# Chlamydomonas reinhardtii CHLRE_01g042750v5, Aconitate hydratase, mitochondrial

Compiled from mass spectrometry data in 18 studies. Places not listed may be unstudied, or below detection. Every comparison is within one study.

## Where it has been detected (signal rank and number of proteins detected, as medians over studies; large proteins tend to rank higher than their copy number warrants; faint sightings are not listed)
- cultured cells: rank 42 of 2400 (14 studies, middle half 14 to 87)

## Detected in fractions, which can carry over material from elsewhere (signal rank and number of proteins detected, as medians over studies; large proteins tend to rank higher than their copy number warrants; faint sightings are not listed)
- cultured cells, mitochondria: rank 1 of 600 (1 study)
- cultured cells, membranes: rank 21 of 1800 (1 study)
- cultured cells, thylakoids: rank 33 of 2200 (1 study)
- cultured cells, lipid droplets: rank 66 of 390 (1 study)
- cultured cells, extracellular vesicles: rank 140 of 1400 (1 study)
- thylakoids, BN-PAGE gel region: rank 210 of 820 (1 study)

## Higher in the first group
- very low CO2 (24 h) vs high CO2, in wild type [Chlamydomonas reinhardtii CC-4349 cells grown photoautotrophically]: 1.5x (n=6)